# Drosophila melanogaster nocte – LP18708p

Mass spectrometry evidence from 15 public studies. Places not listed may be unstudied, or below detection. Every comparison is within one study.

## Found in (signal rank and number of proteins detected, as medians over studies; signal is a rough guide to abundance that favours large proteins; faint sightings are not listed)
• S2R+ cells — rank 900 of 4200 (1 study)
• S2 cells — rank 730 of 1400 (1 study)
• embryo — rank 840 of 1600 (1 study)
• S2 cells (Drosophila melanogaster with Cricket paralysis virus) — rank 790 of 1400 (1 study)
• head — rank 1900 of 5800 (2 studies, 1500 to 2400)
• prepupa — rank 2300 of 6900 (1 study)
• testis — rank 2200 of 5700 (1 study)
• whole body — rank 2700 of 4900 (2 studies, 1700 to 3700)
• larva — rank 3000 of 5100 (2 studies, 2400 to 3600)

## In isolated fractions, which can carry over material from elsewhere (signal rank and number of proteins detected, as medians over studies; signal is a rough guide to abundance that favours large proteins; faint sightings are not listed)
• S2 cells, lipid droplets — rank 430 of 4100 (1 study)
• embryo, nucleus — rank 720 of 3600 (1 study)
• L2-4 cells, final pellet — rank 740 of 3300 (1 study)

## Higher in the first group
• Drosophila S2R+ cells | Fl(2)d knockdown vs lacZ control knockdown | 1.7× (n=4)

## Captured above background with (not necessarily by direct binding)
• NeutrAvidin pull-downs of biotinylated proteins from fat body of Drosophila melanogaster larvae 6 h after wing imaginal disc ablation | Golgi Mgat2-TurboID vs lacZ without TurboID | 5.9× (n=3)
• NeutrAvidin pull-downs of biotinylated proteins from fat body of Drosophila melanogaster larvae 6 h after wing imaginal disc ablation | cytosolic V5-TurboID vs lacZ without TurboID | 75× (n=3)
• NeutrAvidin pull-downs of biotinylated proteins from fat body of non-ablated Drosophila melanogaster larvae, sampled at the 0 h time point | cytosolic V5-TurboID vs lacZ without TurboID | 18× (n=3)
• NeutrAvidin pull-downs of biotinylated proteins from fat body of non-ablated Drosophila melanogaster larvae, sampled at the 6 h time point | Golgi Mgat2-TurboID vs lacZ without TurboID | 4.8× (n=3)
• anti-GFP pull-downs from salivary glands of third instar Drosophila melanogaster larvae | MIM-Emerald pull-down vs yw control pull-down | 4.6× (n=4)
• streptavidin pull-downs from testes lysates of Drosophila expressing GFP nanobody-TurboID | Cmb:GFP with GFP nanobody-TurboID vs flies without Cmb:GFP | 2.9× (n=3)